# SEC24C (SEC24 homolog C, COPII coat complex component), Canis lupus

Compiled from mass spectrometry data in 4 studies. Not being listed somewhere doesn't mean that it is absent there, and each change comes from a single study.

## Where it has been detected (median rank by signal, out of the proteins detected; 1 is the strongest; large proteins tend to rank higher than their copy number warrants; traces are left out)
endothelial colony-forming cells; no. 1300 of 7200 (1 study)
mammary tumor; no. 1200 of 2000 (1 study)

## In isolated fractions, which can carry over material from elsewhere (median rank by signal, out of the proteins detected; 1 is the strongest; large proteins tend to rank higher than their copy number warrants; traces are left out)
jejunum, mucus; no. 540 of 3500 (1 study)
duodenum, mucus; no. 590 of 3300 (1 study)
ileum, mucus; no. 780 of 3100 (1 study)
proximal colon, mucus; no. 900 of 3200 (1 study)
distal colon, mucus; no. 1100 of 3600 (1 study)

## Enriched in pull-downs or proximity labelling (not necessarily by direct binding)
Pals1-APEX2-EGFP with H2O2 (0 min) vs no-peroxide control [streptavidin pull-downs of APEX2 proximity-labelled proteins from MDCK-II cells]: 6.3x (n=3)